Protein tyrosine phosphatase, non-receptor type 23, b (ptpn23b) in Danio rerio

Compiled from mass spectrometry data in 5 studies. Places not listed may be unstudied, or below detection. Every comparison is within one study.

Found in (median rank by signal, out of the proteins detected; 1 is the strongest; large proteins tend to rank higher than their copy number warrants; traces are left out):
  sperm	#1100 of 4700 (1 study)
  embryo	#1100 of 3800 (1 study)
  ventricle	#1900 of 5000 (1 study)
  atrium	#2100 of 5300 (1 study)
  larval trunk	#3500 of 6800 (1 study)

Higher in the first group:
  day 14 (stationary phase) vs day 8 (exponential phase), in zebrafish PAC2 embryonic cell line cultured cells: 1.6x (n=4)
  day 18 (early stationary phase) vs day 7 (mid-exponential phase), in zebrafish PAC2 embryonic cell line cultured cells: 2.1x (n=3)